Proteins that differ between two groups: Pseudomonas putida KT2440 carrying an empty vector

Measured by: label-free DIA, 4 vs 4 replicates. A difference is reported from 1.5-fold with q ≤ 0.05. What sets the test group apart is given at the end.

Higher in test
Gene	Accession	Description	Factor	Consistent replicates	q
ivd	Q88FM5	Isovaleryl-CoA dehydrogenase	15x	4/4	0.0005
PP_4065	Q88FM4	3-methylcrotonyl-CoA carboxylase, beta subunit, putative	9.7x	4/4	8e-05
PP_4066	Q88FM3	Enoyl-CoA hydratase, putative	6.3x	4/4	0.0001
PP_3377	Q88HI0	2-ketogluconate transporter, putative	6.3x	4/4	0.01
ttgB	Q88N31	Probable efflux pump membrane transporter TtgB	5.7x	4/4	0.0004
PP_4067	Q88FM2	Acetyl-CoA carboxylase, biotin carboxylase, putative	5.5x	4/4	0.001
PP_1748	Q88M27	Osmoprotectant NAGGN system M42 family peptidase	5.3x	4/4	0.03
PP_3383	Q88HH5	Gluconate dehydrogenase, putative	5x	4/4	0.04
aroF-2	Q88IB9	Phospho-2-dehydro-3-deoxyheptonate aldolase	5x	4/4	0.04
pqqC	Q88QV6	Pyrroloquinoline-quinone synthase	4.9x	4/4	0.0002
PP_4636	Q88E32	Beta-ketothiolase	3.9x	4/4	0.001
PP_3463	Q88H97	Aldehyde dehydrogenase family protein	3.8x	4/4	0.01
PP_3613	Q88GV4	L-sorbosone dehydrogenase	3.8x	4/4	0.02
acsA1	Q88EH6	Acetyl-coenzyme A synthetase 1	3.5x	4/4	0.0001
kguK	Q88HH9	2-ketogluconate kinase	2.9x	4/4	0.01
PP_5303	Q88C80	Endoribonuclease	2.9x	4/4	0.02
ttg2B	Q88P93	Toluene tolerance ABC efflux transporter, permease	2.8x	4/4	0.03
PP_3382	Q88HH6	Gluconate dehydrogenase cytochrome c subunit, putative	2.8x	4/4	0.04
sdhD	Q88FA6	Succinate dehydrogenase, hydrophobic membrane anchor protein	2.7x	4/4	0.02
aceA	Q88FI0	Isocitrate lyase	2.6x	4/4	0.0001
PP_1204	Q88NK3	Lipoprotein, putative	2.5x	4/4	0.04
PP_3379	Q88HH8	Epimerase KguE, putative	2.5x	4/4	0.0002
eco	Q88IC7	Ecotin	2.5x	4/4	0.04
ttgA	Q88N30	Probable efflux pump periplasmic linker TtgA	2.2x	4/4	0.02
oprQ	Q88R66	Outer membrane protein OprE3	2.2x	4/4	0.03
kguD	Q88HI1	2-ketogluconate 6-phosphate reductase	2x	4/4	0.007
ribH	Q88QH6	6,7-dimethyl-8-ribityllumazine synthase	1.9x	4/4	0.006
oprH	Q88NM2	Outer membrane protein H1	1.9x	4/4	0.0003
rpmA	Q88Q09	Large ribosomal subunit protein bL27	1.9x	4/4	0.02
parE	Q88DB2	DNA topoisomerase 4 subunit B	1.8x	4/4	0.04
ansB	Q88K39	Glutaminase-asparaginase	1.8x	4/4	0.03
ptxS	Q88HH7	HTH-type transcriptional regulator PtxS	1.7x	4/4	0.04
ligA	Q88F25	DNA ligase	1.7x	4/4	0.04
bamA	Q88MH2	Outer membrane protein assembly factor BamA	1.6x	4/4	0.05

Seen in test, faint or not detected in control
Symbol	Accession	Description	Replicates detected
PP_2680	Q88JG9	Aldehyde dehydrogenase family protein	4/4
pedH	Q88JH0	Quinoprotein alcohol dehydrogenase PedH	4/4
PP_3459	Q88HA1	Quinohemoprotein amine dehydrogenase, beta subunit	4/4
PP_4063	Q88FM6	Long-chain-fatty-acid-CoA ligase, putative	4/4
PP_3123	Q88I78	CoA-transferase, subunit B, putative	4/4
PP_3122	Q88I79	CoA-transferase, subunit A, putative	4/4
PP_2675	Q88JH4	Cytochrome c-type protein	4/4
PP_2669	Q88JI0	Outer membrane protein, putative	4/4
PP_0375	Q88QV9	Prolyl oligopeptidase family protein	4/4
PP_2673	Q88JH6	Pentapeptide repeat family protein	4/4
PP_2668	Q88JI1	ABC efflux transporter, ATP-binding protein	4/4
codA	Q88I13	Cytosine deaminase	4/4
rimM	Q88MV5	Ribosome maturation factor RimM	4/4
ilvA-1	Q88HB4	L-threonine dehydratase	4/4
gacA	Q88FJ6	DNA-binding response regulator GacA	4/4
PP_3461	Q88H99	Quinohemoprotein amine dehydrogenase modification protein	4/4
PP_2676	Q88JH3	Periplasmic binding protein, putative	4/4
wbpZ	Q88LX5	Glycosyl transferase WbpZ	4/4
PP_2677	Q88JH2	Quinoprotein dehydrogenase-associated SoxYZ-like carrier	4/4
colR	Q88PE9	DNA-binding response regulator ColR	4/4
PP_0101	Q88RM8	Sulfate transporter, putative	4/4

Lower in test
Gene	Accession	Description	Factor	Consistent replicates	q
vanA	Q88GI6	Vanillate demethylase A	15x	2/2	0.01
flgK	Q88ES2	Flagellar hook-associated protein FlgK	15x	3/3	0.0005
flgL	Q88ES3	Flagellar hook-associated protein FlgL	13x	4/4	0.006
PP_4959	Q88D68	Sensory box protein/response regulator	7.3x	2/2	0.009
katA	Q88QK9	Catalase	6.5x	3/3	0.04
PP_4776	Q88DP7	Transcriptional regulator, AsnC family	6.4x	3/3	0.04
PP_3954	Q88FX3	Periplasmic binding protein, putative	5.9x	4/4	0.03
PP_4905	Q88DC2	Motility protein, MotA family	5x	4/4	0.04
fliD	Q88ES7	Flagellar hook-associated protein 2	4.9x	4/4	0.003
PP_5365	Q88C18	Cyclopropane-fatty-acyl-phospholipid synthase, putative	4.2x	4/4	0.002
PP_4867	Q88DF8	Branched-chain amino acid ABC transporter, periplasmic amino acid-binding protein	4.2x	4/4	0.01
PP_3145	Q88I56	DUF3313 domain-containing protein	4.1x	4/4	0.01
aer-2	Q88L25	Aerotaxis receptor Aer-2	4x	3/3	0.03
eutB	Q88QF1	Ethanolamine ammonia-lyase, heavy subunit	3.9x	4/4	0.04
catA	Q88GK8	Catechol 1,2-dioxygenase	3.9x	4/4	0.02
PP_5210	Q88CH1	Alcohol dehydrogenase, zinc-containing	3.9x	3/3	0.03
PP_4593	Q88E73	DUF465 domain-containing protein	3.7x	4/4	0.03
PP_4034	Q88FQ3	N-carbamoyl-beta-alanine amidohydrolase, putative	3.6x	4/4	0.001
PP_3100	Q88I99	Type VI secretion protein	3.5x	4/4	0.01
acsA2	Q88DW6	Acetyl-coenzyme A synthetase 2	3.3x	4/4	0.03
PP_0766	Q88PT2	DUF1329 domain-containing protein	3.3x	4/4	0.007
PP_4362	Q88EU1	HPt domain-containing protein	3.1x	3/3	0.04
PP_0584	Q88QB0	Methyl-accepting chemotaxis transducer	3x	4/4	0.004
PP_2396	Q88K95	DUF4174 domain-containing protein	2.9x	4/4	0.02
PP_0803	Q88PP5	Protein secretion ABC efflux system, membrane fusion protein	2.9x	4/4	0.04
aroE-1	Q88RQ5	Shikimate dehydrogenase (NADP(+))	2.8x	4/4	0.04
fliC	Q88ES5	Flagellin	2.6x	4/4	0.002
PP_0998	Q88P55	DUF5064 domain-containing protein	2.5x	4/4	0.03
PP_4038	Q88FQ0	Dihydroorotate dehydrogenase family protein	2.5x	4/4	0.007
PP_2648	Q88JK1	Universal stress protein family	2.4x	4/4	0.03
PP_4037	Q88FQ1	Glutamate synthase, small subunit, putative	2.4x	4/4	0.002
PP_0395	Q88QU1	Type IV piliation protein	2.2x	4/4	0.03
PP_3839	Q88G86	Alcohol dehydrogenase, zinc-containing	2x	4/4	0.03
rpoS	Q88ME8	RNA polymerase sigma factor RpoS	2x	4/4	0.002
PP_1210	Q88NJ7	DNA-binding stress protein, putative	2x	4/4	0.04
PP_0763	Q88PT5	Medium-chain-fatty-acid CoA ligase	2x	4/4	0.02
PP_2292	Q88KJ8	Uncharacterized protein	2x	4/4	0.03
PP_1015	Q88P38	Sugar ABC transporter, periplasmic sugar-binding protein	1.9x	4/4	0.01
cheW	Q88EX0	Purine-binding chemotaxis protein CheW	1.9x	4/4	0.02
hupA	Q88C70	DNA-binding protein HU-alpha	1.8x	4/4	0.02
glgP	Q88CY8	Alpha-1,4 glucan phosphorylase	1.8x	4/4	0.04
PP_1014	Q88P39	Aldose-ketose isomerase	1.8x	4/4	0.02
lsfA	Q88R98	Antioxidant protein LsfA	1.7x	4/4	0.03
hom	Q88MU8	Homoserine dehydrogenase	1.6x	4/4	0.004
clpP	Q88KJ0	ATP-dependent Clp protease proteolytic subunit	1.6x	4/4	0.03
PP_1016	Q88P37	Sugar ABC transporter, permease protein	1.6x	4/4	0.04
PP_3491	Q88H70	Enoly-coenzyme A hydratase/isomerase family protein	1.6x	4/4	0.05
PP_0913	Q88PD7	Imelysin-like domain-containing protein	1.5x	4/4	0.03

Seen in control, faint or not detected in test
Symbol	Protein id	Protein	Replicates detected
PP_4053	Q88FN6	Glycosyl hydrolase, putative	4/4
PP_0058	Q88RS1	1-acyl-sn-glycerol-3-phosphate acyltransferase, putative	4/4

The two groups: 1 g/L isoprenol vs no isoprenol. Pseudomonas putida KT2440 carrying an empty vector was exposed to 1 g/L isoprenol and compared with untreated cells of the same strain. Isoprenol is a five-carbon alcohol that this solvent-tolerant bacterium can degrade. The comparison shows the native response without any engineered sensor circuit.

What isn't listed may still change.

Isoprenol brings in the ped cluster (PedH, the aldehyde dehydrogenase PP_2680 and the cytochrome PP_2675) and the CoA-transferase PP_3122/PP_3123, all detected only with isoprenol, and raises enzymes for degrading 3-methylcrotonyl-CoA. The TtgAB efflux pump, associated with solvent tolerance, also rises. Flagellar and motility proteins such as FlgK, FlgL, FliD, MotA-family PP_4905 and flagellin fall.